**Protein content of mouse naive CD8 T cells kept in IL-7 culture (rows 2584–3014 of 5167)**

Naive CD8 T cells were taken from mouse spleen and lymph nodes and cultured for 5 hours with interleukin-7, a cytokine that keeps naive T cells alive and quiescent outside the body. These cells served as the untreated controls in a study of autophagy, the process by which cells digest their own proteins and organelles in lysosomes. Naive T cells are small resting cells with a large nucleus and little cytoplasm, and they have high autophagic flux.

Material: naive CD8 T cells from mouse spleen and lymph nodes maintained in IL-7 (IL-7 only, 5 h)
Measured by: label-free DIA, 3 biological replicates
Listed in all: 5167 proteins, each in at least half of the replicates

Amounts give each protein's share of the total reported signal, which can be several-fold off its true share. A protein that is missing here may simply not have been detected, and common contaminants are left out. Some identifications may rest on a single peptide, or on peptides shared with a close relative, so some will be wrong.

Armadillo repeat-containing protein 8 (Armc8): 10 ppm; DNA-directed RNA polymerase III subunit RPC2 (Polr3b): 10 ppm; RNA-binding protein PNO1 (Pno1): 10 ppm; DnaJ homolog subfamily B member 6 (Dnajb6): 10 ppm; Cytochrome b-c1 complex subunit 6, mitochondrial (Uqcrh): 10 ppm; Transcription factor EB (Tfeb): 10 ppm; SR-related and CTD-associated factor 8 (Scaf8): 10 ppm; Cathepsin B (Ctsb): 10 ppm; Alpha-mannosidase 2C1 (Man2c1): 10 ppm; Interleukin-1 receptor-associated kinase 4 (Irak4): 10 ppm; Protein LSM12 (Lsm12): 10 ppm.
Trafficking protein particle complex subunit 4 (Trappc4): 10 ppm; Integrin alpha-E (Itgae): 10 ppm; Histone deacetylase 3 (Hdac3): 10 ppm; Flotillin-2 (Flot2): 10 ppm; Glycogen synthase kinase-3 alpha (Gsk3a): 10 ppm; DNA-directed RNA polymerase I subunit RPA49 (Polr1e): 10 ppm; Caspase-6 (Casp6): 10 ppm; Thioredoxin domain-containing protein 17 (Txndc17): 10 ppm; Probable helicase senataxin (Setx): 10 ppm; Flavin reductase (NADPH) (Blvrb): 10 ppm; V-type immunoglobulin domain-containing suppressor of T-cell activation (Vsir): 10 ppm.
Centriolin (Cntrl): 10 ppm; Putative lipid scramblase CLPTM1 (Clptm1): 10 ppm; Charged multivesicular body protein 5 (Chmp5): 10 ppm; Supervillin (Svil): 10 ppm; Cyclin-dependent kinase 12 (Cdk12): 10 ppm; Alpha-N-acetylgalactosaminidase (Naga): 10 ppm; Ribosome biogenesis protein BRX1 homolog (Brix1): 10 ppm; Histone H2B type 1-B (H2bc3): 9.9 ppm; RanBP-type and C3HC4-type zinc finger-containing protein 1 (Rbck1): 9.9 ppm; WD repeat-containing protein 76 (Wdr76): 9.9 ppm; Splicing factor, arginine/serine-rich 19 (Scaf1): 9.9 ppm.
Transcriptional regulator QRICH1 (Qrich1): 9.9 ppm; Lysine-specific demethylase PHF2 (Phf2): 9.9 ppm; Receptor expression-enhancing protein 5 (Reep5): 9.9 ppm; Mitochondrial carrier homolog 1 (Mtch1): 9.9 ppm; Golgin subfamily A member 5 (Golga5): 9.9 ppm; Zinc finger CCCH domain-containing protein 13 (Zc3h13): 9.9 ppm; Periodic tryptophan protein 1 homolog (Pwp1): 9.9 ppm; Ubiquitin carboxyl-terminal hydrolase 4 (Usp4): 9.8 ppm; GA-binding protein subunit beta-2 (Gabpb2): 9.8 ppm; CKLF-like MARVEL transmembrane domain-containing protein 7 (Cmtm7): 9.8 ppm; Pericentrin (Pcnt): 9.8 ppm.
CCR4-NOT transcription complex subunit 9 (Cnot9): 9.8 ppm; Zinc finger protein ZPR1 (Zpr1): 9.8 ppm; Centrosomal protein of 57 kDa (Cep57): 9.8 ppm; BRCA2-interacting transcriptional repressor EMSY (Emsy): 9.8 ppm; Mitochondrial import inner membrane translocase subunit TIM16 (Pam16): 9.8 ppm; mRNA export factor GLE1 (Gle1): 9.7 ppm; Protein S100-A6 (S100a6): 9.7 ppm; Large ribosomal subunit protein bL9m (Mrpl9): 9.7 ppm; Striatin-3 (Strn3): 9.7 ppm; BTB/POZ domain-containing protein KCTD12 (Kctd12): 9.7 ppm; Replication termination factor 2 (Rtf2): 9.7 ppm.
Bifunctional coenzyme A synthase (Coasy): 9.7 ppm; Tumor protein p53-inducible protein 11 (Trp53i11): 9.7 ppm; 3-hydroxyisobutyryl-CoA hydrolase, mitochondrial (Hibch): 9.7 ppm; Protein FAM50A (Fam50a): 9.6 ppm; Calcium/calmodulin-dependent protein kinase type II subunit gamma (Camk2g): 9.6 ppm; Large ribosomal subunit protein mL64 (Gadd45gip1): 9.6 ppm; Xaa-Pro aminopeptidase 1 (Xpnpep1): 9.6 ppm; Transcription factor Sp3 (Sp3): 9.5 ppm; Reticulocalbin-1 (Rcn1): 9.5 ppm; Phospholipid-transporting ATPase IF (Atp11b): 9.5 ppm; Serine/threonine-protein kinase RIO1 (Riok1): 9.5 ppm.
Tumor necrosis factor alpha-induced protein 8 (Tnfaip8): 9.5 ppm; Pseudouridylate synthase PUS7L (Pus7l): 9.5 ppm; DNA polymerase beta (Polb): 9.5 ppm; Serine palmitoyltransferase 2 (Sptlc2): 9.5 ppm; F-box only protein 7 (Fbxo7): 9.5 ppm; Transmembrane protein 214 (Tmem214): 9.5 ppm; Transcription initiation factor TFIID subunit 9B (Taf9b): 9.5 ppm; Polyribonucleotide nucleotidyltransferase 1, mitochondrial (Pnpt1): 9.5 ppm; ATP synthase F(0) complex subunit j, mitochondrial (Atp5mj): 9.4 ppm; WASH complex subunit 5 (Washc5): 9.4 ppm; N-acetylgalactosamine-6-sulfatase (Galns): 9.4 ppm.
Glutaredoxin-3 (Glrx3): 9.4 ppm; D-aminoacyl-tRNA deacylase 1 (Dtd1): 9.4 ppm; Selenoprotein W (Selenow): 9.4 ppm; WW domain-containing adapter protein with coiled-coil (Wac): 9.4 ppm; Forkhead box protein O1 (Foxo1): 9.4 ppm; ArhGAP9 (Arhgap9): 9.4 ppm; Casein kinase I isoform alpha (Csnk1a1): 9.3 ppm; Ubiquilin-1 (Ubqln1): 9.3 ppm; SUZ RNA-binding domain-containing (Szrd1): 9.3 ppm; Poly(A) RNA polymerase, mitochondrial (Mtpap): 9.3 ppm; Calcium load-activated calcium channel (Tmco1): 9.3 ppm.
Glutaredoxin-related protein 5, mitochondrial (Glrx5): 9.3 ppm; Eukaryotic translation initiation factor 2D (Eif2d): 9.3 ppm; Ubiquinone biosynthesis protein COQ9, mitochondrial (Coq9): 9.3 ppm; REST corepressor 1 (Rcor1): 9.3 ppm; Transcription factor Sp4 (Sp4): 9.3 ppm; YTH domain-containing family protein 1 (Ythdf1): 9.3 ppm; Integrator complex subunit 4 (Ints4): 9.3 ppm; Egl nine homolog 1 (Egln1): 9.3 ppm; Serine/threonine-protein kinase N2 (Pkn2): 9.3 ppm; Tubulin gamma-1 chain (Tubg1): 9.3 ppm; UPF0488 protein C8orf33 homolog (Q3U6N9): 9.3 ppm.
Ubiquitin carboxyl-terminal hydrolase 10 (Usp10): 9.2 ppm; Bromodomain adjacent to zinc finger domain protein 1A (Baz1a): 9.2 ppm; Telomeric repeat-binding factor 2 (Terf2): 9.2 ppm; Transmembrane protein 254 (Tmem254): 9.2 ppm; Microtubule organization protein AKNA (Akna): 9.2 ppm; Serine/threonine-protein phosphatase 2A 55 kDa regulatory subunit B gamma isoform (Ppp2r2c): 9.2 ppm; Dolichyl-diphosphooligosaccharide--protein glycosyltransferase subunit MAGT1 (Magt1): 9.2 ppm; KH domain-containing RNA-binding protein QKI (Qki): 9.2 ppm; Selenocysteine lyase (Scly): 9.2 ppm; Elongator complex protein 3 (Elp3): 9.2 ppm; Cytochrome b-c1 complex subunit 7 (Uqcrb): 9.2 ppm.
Single-stranded DNA-binding protein 3 (Ssbp3): 9.1 ppm; Mothers against decapentaplegic homolog 2 (Smad2): 9.1 ppm; Cathepsin W (Ctsw): 9.1 ppm; Rho-related GTP-binding protein RhoH (Rhoh): 9.1 ppm; Huntingtin-interacting protein 1-related protein (Hip1r): 9.1 ppm; Eukaryotic translation elongation factor 1 epsilon-1 (Eef1e1): 9.1 ppm; Nicastrin (Ncstn): 9.1 ppm; Sorting nexin-27 (Snx27): 9.1 ppm; Syntaxin-binding protein 3 (Stxbp3): 9.1 ppm; Deoxyuridine 5'-triphosphate nucleotidohydrolase (Dut): 9 ppm; DDB1- and CUL4-associated factor 8 (Dcaf8): 9 ppm.
DNA repair protein complementing XP-C cells homolog (Xpc): 9 ppm; Vacuolar protein sorting-associated protein 16 homolog (Vps16): 9 ppm; Malonyl-CoA-acyl carrier protein transacylase, mitochondrial (Mcat): 9 ppm; Inosine-5'-monophosphate dehydrogenase 1 (Impdh1): 9 ppm; Polypeptide N-acetylgalactosaminyltransferase 1 (Galnt1): 8.9 ppm; Pre-mRNA cleavage complex 2 protein Pcf11 (Pcf11): 8.9 ppm; DNA-directed RNA polymerase II subunit RPB7 (Polr2g): 8.9 ppm; Sulfite oxidase, mitochondrial (Suox): 8.9 ppm; Carbonic anhydrase 2 (Ca2): 8.9 ppm; Myeloid differentiation primary response protein MyD88 (Myd88): 8.9 ppm; CDGSH iron-sulfur domain-containing protein 1 (Cisd1): 8.9 ppm.
Leucine zipper transcription factor-like protein 1 (Lztfl1): 8.9 ppm; cAMP-regulated phosphoprotein 19 (Arpp19): 8.9 ppm; Chromatin modification-related protein MEAF6 (Meaf6): 8.9 ppm; Inositol 1,4,5-trisphosphate-gated calcium channel ITPR1 (Itpr1): 8.9 ppm; PHD finger protein 14 (Phf14): 8.9 ppm; STING ER exit protein (Steep1): 8.9 ppm; Ribonuclease P protein subunit p38 (Rpp38): 8.9 ppm; TNF receptor-associated factor 5 (Traf5): 8.9 ppm; SURP and G-patch domain-containing protein 1 (Sugp1): 8.9 ppm; Golgi SNAP receptor complex member 2 (Gosr2): 8.9 ppm; General transcription factor IIE subunit 2 (Gtf2e2): 8.9 ppm.
rRNA-processing protein FCF1 homolog (Fcf1): 8.8 ppm; Spindle and centriole-associated protein 1 (Spice1): 8.8 ppm; Probable ATP-dependent RNA helicase DDX49 (Ddx49): 8.8 ppm; EKC/KEOPS complex subunit Tp53rkb (Tp53rkb): 8.8 ppm; WD repeat-containing protein 89 (Wdr89): 8.8 ppm; Cystatin-B (Cstb): 8.8 ppm; Mitochondrial glutamate carrier 1 (Slc25a22): 8.8 ppm; Sentrin-specific protease 3 (Senp3): 8.8 ppm; Probable ATP-dependent RNA helicase DDX41 (Ddx41): 8.8 ppm; Centrosome-associated protein CEP250 (Cep250): 8.8 ppm; A-kinase anchor protein 8-like (Akap8l): 8.7 ppm.
Transcription factor Sp2 (Sp2): 8.7 ppm; Gamma-tubulin complex component 3 (Tubgcp3): 8.7 ppm; COP9 signalosome complex subunit 6 (Cops6): 8.7 ppm; Serine/threonine-protein phosphatase 1 regulatory subunit 10 (Ppp1r10): 8.7 ppm; Ubiquitin carboxyl-terminal hydrolase 15 (Usp15): 8.7 ppm; NF-kappa-B essential modulator (Ikbkg): 8.7 ppm; 5'-nucleotidase domain-containing protein 1 (Nt5dc1): 8.6 ppm; ATPase WRNIP1 (Wrnip1): 8.6 ppm; Glutathione hydrolase 1 proenzyme (Ggt1): 8.6 ppm; Cytohesin-interacting protein (Cytip): 8.6 ppm; Sperm-associated antigen 7 (Spag7): 8.6 ppm.
CCR4-NOT transcription complex subunit 2 (Cnot2): 8.6 ppm; Alpha-N-acetylglucosaminidase (Naglu): 8.6 ppm; ABI gene family member 3 (Abi3): 8.6 ppm; Histone-arginine methyltransferase CARM1 (Carm1): 8.6 ppm; Phosphoribosyl pyrophosphate synthase-associated protein 1 (Prpsap1): 8.6 ppm; PHD and RING finger domain-containing protein 1 (Phrf1): 8.6 ppm; Ninein (Nin): 8.6 ppm; Protein O-GlcNAcase (Oga): 8.5 ppm; ATP-dependent DNA helicase Q1 (Recql): 8.5 ppm; Ectonucleoside triphosphate diphosphohydrolase 5 (Entpd5): 8.5 ppm; 5'-AMP-activated protein kinase subunit gamma-1 (Prkag1): 8.5 ppm.
Platelet endothelial cell adhesion molecule (Pecam1): 8.5 ppm; Lactoylglutathione lyase (Glo1): 8.5 ppm; Importin subunit alpha-4 (Kpna3): 8.5 ppm; 2'-5'-oligoadenylate synthase 3 (Oas3): 8.5 ppm; Capping protein, Arp2/3 and myosin-I linker protein 2 (Carmil2): 8.5 ppm; Probable arginine--tRNA ligase, mitochondrial (Rars2): 8.5 ppm; DET1- and DDB1-associated protein 1 (Dda1): 8.5 ppm; GDP-mannose 4,6 dehydratase (Gmds): 8.5 ppm; Replication factor C subunit 5 (Rfc5): 8.5 ppm; CCR4-NOT transcription complex subunit 10 (Cnot10): 8.5 ppm; Thioredoxin-related transmembrane protein 2 (Tmx2): 8.5 ppm.
DDB1- and CUL4-associated factor 13 (Dcaf13): 8.5 ppm; Peflin (Pef1): 8.4 ppm; E3 ubiquitin-protein transferase MAEA (Maea): 8.4 ppm; Syntaxin-4 (Stx4): 8.4 ppm; Sterol-4-alpha-carboxylate 3-dehydrogenase, decarboxylating (Nsdhl): 8.4 ppm; INO80 complex subunit E (Ino80e): 8.4 ppm; GRB10-interacting GYF protein 2 (Gigyf2): 8.4 ppm; DNA-directed RNA polymerases I, II, and III subunit RPABC3 (Polr2h): 8.4 ppm; Ribosome quality control complex subunit NEMF (Nemf): 8.4 ppm; Ras-related GTP-binding protein C (Rragc): 8.4 ppm; Elongation factor-like GTPase 1 (Efl1): 8.4 ppm.
GTPase NRas (Nras): 8.3 ppm; La-related protein 4 (Larp4): 8.3 ppm; Talin-2 (Tln2): 8.3 ppm; TAF6-like RNA polymerase II p300/CBP-associated factor-associated factor 65 kDa subunit 6L (Taf6l): 8.3 ppm; Splicing regulator SDE2 (Sde2): 8.3 ppm; Sideroflexin-2 (Sfxn2): 8.3 ppm; Nuclear receptor-binding protein (Nrbp1): 8.3 ppm; Nuclear transcription factor Y subunit gamma (Nfyc): 8.3 ppm; Switch-associated protein 70 (Swap70): 8.3 ppm; Mothers against decapentaplegic homolog 3 (Smad3): 8.3 ppm; Interferon-stimulated gene 20 kDa protein (Isg20): 8.3 ppm.
Ubiquitin conjugation factor E4 B (Ube4b): 8.3 ppm; 2-aminoethanethiol dioxygenase (Ado): 8.3 ppm; DNA mismatch repair protein Mlh1 (Mlh1): 8.3 ppm; Spliceosome-associated protein CWC27 homolog (Cwc27): 8.3 ppm; Dipeptidyl peptidase 9 (Dpp9): 8.3 ppm; Vesicle-associated membrane protein 3 (Vamp3): 8.3 ppm; Ubiquitin carboxyl-terminal hydrolase CYLD (Cyld): 8.3 ppm; Coiled-coil domain-containing protein 6 (Ccdc6): 8.2 ppm; Retinol dehydrogenase 14 (Rdh14): 8.2 ppm; E3 ubiquitin-protein ligase pellino homolog 1 (Peli1): 8.2 ppm; Mitogen-activated protein kinase kinase kinase kinase 4 (Map4k4): 8.2 ppm.
PH-interacting protein (Phip): 8.2 ppm; Ubiquitin-like protein 3 (Ubl3): 8.2 ppm; WD repeat-containing protein 70 (Wdr70): 8.2 ppm; THO complex subunit 7 homolog (Thoc7): 8.2 ppm; RNA-binding motif protein, X-linked 2 (Rbmx2): 8.2 ppm; Splicing factor C9orf78 homolog (Q3TQI7): 8.2 ppm; Interferon gamma receptor 1 (Ifngr1): 8.2 ppm; Aminoacylase-1 (Acy1): 8.2 ppm; E3 ubiquitin-protein ligase Hakai (Cbll1): 8.2 ppm; Peptidyl-prolyl cis-trans isomerase FKBP8 (Fkbp8): 8.2 ppm; URB2 ribosome biogenesis 2 homolog (S. cerevisiae) (Urb2): 8.1 ppm.
Methylcrotonoyl-CoA carboxylase subunit alpha, mitochondrial (Mccc1): 8.1 ppm; Vacuolar protein sorting-associated protein VTA1 homolog (Vta1): 8.1 ppm; Creatine kinase B-type (Ckb): 8.1 ppm; Complement C4-B (C4b): 8.1 ppm; E3 ubiquitin-protein ligase DTX3L (Dtx3l): 8.1 ppm; Methyl-CpG-binding domain protein 3 (Mbd3): 8.1 ppm; Tetratricopeptide repeat protein 1 (Ttc1): 8.1 ppm; DNA-directed RNA polymerase II subunit RPB4 (Polr2d): 8.1 ppm; DNA polymerase delta subunit 3 (Pold3): 8.1 ppm; Vacuolar-sorting protein SNF8 (Snf8): 8.1 ppm; Nucleolar protein 12 (Nol12): 8.1 ppm.
Coiled-coil domain-containing protein 124 (Ccdc124): 8.1 ppm; AMP deaminase 2 (Ampd2): 8.1 ppm; 3-mercaptopyruvate sulfurtransferase (Mpst): 8.1 ppm; Protein kinase C and casein kinase substrate in neurons protein 2 (Pacsin2): 8.1 ppm; Epimerase family protein SDR39U1 (Sdr39u1): 8.1 ppm; Uncharacterized protein KIAA1143 homolog (Q8K039): 8.1 ppm; Serine/threonine-protein kinase Nek7 (Nek7): 8 ppm; UPF0598 protein C8orf82 homolog (Q8VE95): 8 ppm; Eukaryotic translation initiation factor 2B, subunit 3 (Eif2b3): 8 ppm; Polynucleotide 5'-hydroxyl-kinase NOL9 (Nol9): 8 ppm; Structural maintenance of chromosomes protein 2 (Smc2): 8 ppm.
Phosphoinositide 3-kinase regulatory subunit 4 (Pik3r4): 8 ppm; B-TFIID TATA-box-binding protein-associated factor 1 (Btaf1): 8 ppm; B-cell antigen receptor complex-associated protein beta chain (Cd79b): 8 ppm; DNA-directed RNA polymerases I and III subunit RPAC1 (Polr1c): 8 ppm; Class II histocompatibility antigen, M alpha chain (H2-DMa): 8 ppm; ADP-ribose glycohydrolase MACROD1 (Macrod1): 8 ppm; Cartilage oligomeric matrix protein (Comp): 8 ppm; Methionine aminopeptidase 1 (Metap1): 8 ppm; Ribose-5-phosphate isomerase (Rpia): 8 ppm; Acetoacetyl-CoA synthetase (Aacs): 8 ppm; Cytochrome c oxidase subunit 7C, mitochondrial (Cox7c): 8 ppm.
Catechol O-methyltransferase domain-containing protein 1 (Comtd1): 8 ppm; Alpha-taxilin (Txlna): 7.9 ppm; GPI-anchor transamidase component PIGT (Pigt): 7.9 ppm; Ankyrin repeat and LEM domain-containing protein 2 (Ankle2): 7.9 ppm; BRCA2 and CDKN1A-interacting protein (Bccip): 7.9 ppm; COP9 signalosome complex subunit 7a (Cops7a): 7.9 ppm; Intercellular adhesion molecule 1 (Icam1): 7.9 ppm; LIM domain-binding protein 1 (Ldb1): 7.9 ppm; Transmembrane protein 33 (Tmem33): 7.9 ppm; Small ribosomal subunit protein uS15m (Mrps15): 7.9 ppm; Multiple myeloma tumor-associated protein 2 homolog (Mmtag2): 7.9 ppm.
General transcription factor 3C polypeptide 5 (Gtf3c5): 7.9 ppm; Lysine-specific demethylase 5A (Kdm5a): 7.9 ppm; Tripeptidyl-peptidase 1 (Tpp1): 7.9 ppm; HSPB1-associated protein 1 (Hspbap1): 7.9 ppm; Transportin-3 (Tnpo3): 7.9 ppm; WD repeat-containing protein 44 (Wdr44): 7.9 ppm; Dynactin subunit 4 (Dctn4): 7.9 ppm; tRNA (guanine(6)-N(2))-methyltransferase THUMP3 (Thumpd3): 7.8 ppm; Actin-related protein 2/3 complex subunit 1A (Arpc1a): 7.8 ppm; Proteolipid protein 2 (Plp2): 7.8 ppm; Terminal nucleotidyltransferase 4B (Tent4b): 7.8 ppm.
UBX domain-containing protein 4 (Ubxn4): 7.8 ppm; NTF2-related export protein 2 (Nxt2/Nxt1): 7.8 ppm; Decreased expression in renal and prostate cancer protein (Derpc): 7.8 ppm; Zinc finger and BTB domain-containing protein 11 (Zbtb11): 7.8 ppm; ADP-ribosylation factor-binding protein GGA1 (Gga1): 7.8 ppm; HEAT repeat-containing protein 6 (Heatr6): 7.8 ppm; Nesprin-2 (Syne2): 7.8 ppm; Alanyl-tRNA editing protein Aarsd1 (Aarsd1): 7.8 ppm; CDK5 regulatory subunit-associated protein 3 (Cdk5rap3): 7.8 ppm; tRNA (guanine(26)-N(2))-dimethyltransferase (Trmt1): 7.8 ppm; F-box-like/WD repeat-containing protein TBL1X (Tbl1x): 7.8 ppm.
ATP synthase peripheral stalk subunit F6, mitochondrial (Atp5pf): 7.8 ppm; Snf2-related CREBBP activator protein (Srcap): 7.8 ppm; Proteasome assembly chaperone 1 (Psmg1): 7.8 ppm; Pyruvate dehydrogenase phosphatase regulatory subunit, mitochondrial (Pdpr): 7.8 ppm; Histone lysine acetyltransferase CREBBP (Crebbp): 7.8 ppm; RNA-binding protein 34 (Rbm34): 7.7 ppm; Endonuclease 8-like 1 (Neil1): 7.7 ppm; Actin-histidine N-methyltransferase (Setd3): 7.7 ppm; Janus kinase and microtubule-interacting protein 1 (Jakmip1): 7.7 ppm; BRCA1-A complex subunit RAP80 (Uimc1): 7.7 ppm; Prostaglandin reductase-3 (Ptgr3): 7.7 ppm.
Large ribosomal subunit protein mL38 (Mrpl38): 7.7 ppm; Protein Wiz (Wiz): 7.7 ppm; N-acetylglucosamine-6-phosphate deacetylase (Amdhd2): 7.7 ppm; 28S rRNA (uridine-N(3))-methyltransferase (Spout1): 7.7 ppm; Lysine-specific demethylase 2A (Kdm2a): 7.6 ppm; FH1/FH2 domain-containing protein 1 (Fhod1): 7.6 ppm; Chromatin-remodeling ATPase INO80 (Ino80): 7.6 ppm; Nucleolar protein 11 (Nol11): 7.6 ppm; Ubiquitin-like-conjugating enzyme ATG3 (Atg3): 7.6 ppm; N-alpha-acetyltransferase 50 (Naa50): 7.6 ppm; Myotubularin-related protein 12 (Mtmr12): 7.6 ppm.
M-phase phosphoprotein 6 (Mphosph6): 7.6 ppm; Coiled-coil domain-containing protein 22 (Ccdc22): 7.6 ppm; Golgi to ER traffic protein 4 homolog (Get4): 7.6 ppm; Disintegrin and metalloproteinase domain-containing protein 10 (Adam10): 7.6 ppm; ATP-dependent zinc metalloprotease YME1L1 (Yme1l1): 7.6 ppm; Plasminogen receptor (KT) (Plgrkt): 7.6 ppm; Mediator of RNA polymerase II transcription subunit 1 (Med1): 7.6 ppm; Chloride channel CLIC-like protein 1 (Clcc1): 7.6 ppm; Transmembrane p24-trafficking protein 7 (Tmed7): 7.6 ppm; Integrator complex subunit 12 (Ints12): 7.6 ppm; Anaphase-promoting complex subunit 1 (Anapc1): 7.5 ppm.
Non-structural maintenance of chromosomes element 3 homolog (Nsmce3): 7.5 ppm; Transmembrane protein 106B (Tmem106b): 7.5 ppm; Prostaglandin reductase 2 (Ptgr2): 7.5 ppm; BUD13 homolog (Bud13): 7.5 ppm; Transformer-2 protein homolog alpha (Tra2a): 7.5 ppm; Bromodomain-containing protein 9 (Brd9): 7.5 ppm; FYVE, RhoGEF and PH domain-containing protein 3 (Fgd3): 7.5 ppm; Telomere-associated protein RIF1 (Rif1): 7.5 ppm; Large ribosomal subunit protein mL50 (Mrpl50): 7.5 ppm; N-alpha-acetyltransferase 35, NatC auxiliary subunit (Naa35): 7.5 ppm; Protein MIX23 (Mix23): 7.5 ppm.
CREB-regulated transcription coactivator 3 (Crtc3): 7.5 ppm; Antiviral innate immune response effector IFIT1 (Ifit1): 7.5 ppm; Mediator of RNA polymerase II transcription subunit 23 (Med23): 7.4 ppm; Guanine nucleotide-exchange factor SEC12 (Preb): 7.4 ppm; SRSF protein kinase 2 (Srpk2): 7.4 ppm; DISP complex protein LRCH3 (Lrch3): 7.4 ppm; Ribosomal protein S6 kinase alpha-4 (Rps6ka4): 7.4 ppm; Protein-arginine deiminase type-2 (Padi2): 7.4 ppm; RNA-binding protein 33 (Rbm33): 7.3 ppm; Ran-binding protein 10 (Ranbp10): 7.3 ppm; Arginine/serine-rich coiled-coil protein 2 (Rsrc2): 7.3 ppm.
Adaptin ear-binding coat-associated protein 2 (Necap2): 7.3 ppm; GPI-anchor transamidase (Pigk): 7.3 ppm; Negative elongation factor E (Nelfe): 7.3 ppm; Tumor protein D52 (Tpd52): 7.3 ppm; Tubulin-specific chaperone cofactor E-like protein (Tbcel): 7.3 ppm; Integrator complex subunit 5 (Ints5): 7.3 ppm; Cytochrome c oxidase subunit 7B, mitochondrial (Cox7b): 7.3 ppm; Inositol 1,4,5-triphosphate receptor associated 2 (Irag2): 7.3 ppm; RNA-binding protein 5 (Rbm5): 7.3 ppm; 3-oxoacyl-[acyl-carrier-protein] reductase (Cbr4): 7.2 ppm; Mitochondrial adenyl nucleotide antiporter SLC25A24 (Slc25a24): 7.2 ppm.
DNA polymerase delta subunit 2 (Pold2): 7.2 ppm; N(6)-adenosine-methyltransferase catalytic subunit METTL3 (Mettl3): 7.2 ppm; General transcription factor 3C polypeptide 1 (Gtf3c1): 7.2 ppm; Coatomer subunit zeta-1 (Copz1): 7.2 ppm; N(6)-adenosine-methyltransferase non-catalytic subunit METTL14 (Mettl14): 7.2 ppm; Nuclear receptor coactivator 2 (Ncoa2): 7.2 ppm; Integrator complex subunit 10 (Ints10): 7.2 ppm; Huntingtin (Htt): 7.2 ppm; PSME3-interacting protein (Psme3ip1): 7.2 ppm; Vacuolar protein sorting-associated protein 26A (Vps26a): 7.2 ppm; Synaptosomal-associated protein 23 (Snap23): 7.2 ppm.
MAP kinase-activated protein kinase 2 (Mapkapk2): 7.2 ppm; Spindlin-1 (Spin1): 7.2 ppm; Ubiquitin carboxyl-terminal hydrolase 8 (Usp8): 7.2 ppm; Choline dehydrogenase, mitochondrial (Chdh): 7.1 ppm; Glutamate--cysteine ligase catalytic subunit (Gclc): 7.1 ppm; Glucosamine-6-phosphate deaminase 1 (Gnpda1): 7.1 ppm; Endoplasmic reticulum metallopeptidase 1 (Ermp1): 7.1 ppm; ER membrane protein complex subunit 8 (Emc8): 7.1 ppm; Casein kinase I isoform gamma-1 (Csnk1g1): 7.1 ppm; Retinol dehydrogenase 11 (Rdh11): 7.1 ppm; Ribosome biogenesis protein NSA2 homolog (Nsa2): 7.1 ppm.
General transcription factor 3C polypeptide 4 (Gtf3c4): 7.1 ppm; 2',5'-phosphodiesterase 12 (Pde12): 7.1 ppm; Ubiquitin-conjugating enzyme E2 H (Ube2h): 7.1 ppm; Dynein light chain 2, cytoplasmic (Dynll2): 7.1 ppm; Ubiquitin-like modifier-activating enzyme ATG7 (Atg7): 7.1 ppm; Cleavage stimulation factor subunit 2 tau variant (Cstf2t): 7.1 ppm; Protein NDRG1 (Ndrg1): 7.1 ppm; LRP chaperone MESD (Mesd): 7.1 ppm; DDRGK domain-containing protein 1 (Ddrgk1): 7.1 ppm; Cytosolic endo-beta-N-acetylglucosaminidase (Engase): 7.1 ppm; Nuclear factor related to kappa-B-binding protein (Nfrkb): 7 ppm.
E3 ubiquitin/ISG15 ligase TRIM25 (Trim25): 7 ppm; Chronophin (Pdxp): 7 ppm; Testis-expressed protein 264 homolog (Tex264): 7 ppm; ARL14 effector protein (Arl14ep): 7 ppm; BOS complex subunit NCLN (Ncln): 7 ppm; E3 ubiquitin-protein ligase Jade-2 (Jade2): 7 ppm; Nuclear factor of activated T-cells, cytoplasmic 1 (Nfatc1): 7 ppm; U3 small nucleolar ribonucleoprotein protein MPP10 (Mphosph10): 7 ppm; Centrin-2 (Cetn2): 7 ppm; Transferrin receptor protein 1 (Tfrc): 7 ppm; L-amino-acid oxidase (Il4i1): 7 ppm.
Serine/threonine-protein phosphatase 2A 56 kDa regulatory subunit (Ppp2r5d): 7 ppm; 18S rRNA (guanine-N(7))-methyltransferase (Bud23): 7 ppm; Elongator complex protein 2 (Elp2): 7 ppm; Kinesin light chain 2 (Klc2): 7 ppm; RNA demethylase ALKBH5 (Alkbh5): 7 ppm; PAX-interacting protein 1 (Paxip1): 7 ppm; Mitochondrial import inner membrane translocase subunit Tim29 (Timm29): 7 ppm; Annexin A1 (Anxa1): 7 ppm; Phosphatidylinositol-3,5-bisphosphate 3-phosphatase MTMR3 (Mtmr3): 7 ppm; tRNA methyltransferase 10 homolog C (Trmt10c): 6.9 ppm; Protein phosphatase 1 regulatory subunit 21 (Ppp1r21): 6.9 ppm.
NADH dehydrogenase [ubiquinone] 1 alpha subcomplex subunit 6 (Ndufa6): 6.9 ppm; Golgin subfamily A member 3 (Golga3): 6.9 ppm; Transmembrane protein 71 (Tmem71): 6.9 ppm; Vesicle-associated membrane protein 5 (Vamp5): 6.9 ppm; Cell division cycle protein 23 homolog (Cdc23): 6.9 ppm; ADP-ribosylation factor-like protein 3 (Arl3): 6.9 ppm; Histone acetyltransferase KAT6A (Kat6a): 6.9 ppm; Methylosome protein WDR77 (Wdr77): 6.9 ppm; NudC domain-containing protein 3 (Nudcd3): 6.9 ppm; BRCA1-A complex subunit Abraxas 1 (Abraxas1): 6.9 ppm; Cysteine-rich PDZ-binding protein (Cript): 6.9 ppm.
Pre-mRNA-splicing factor SYF2 (Syf2): 6.9 ppm; Histone deacetylase 7 (Hdac7): 6.9 ppm.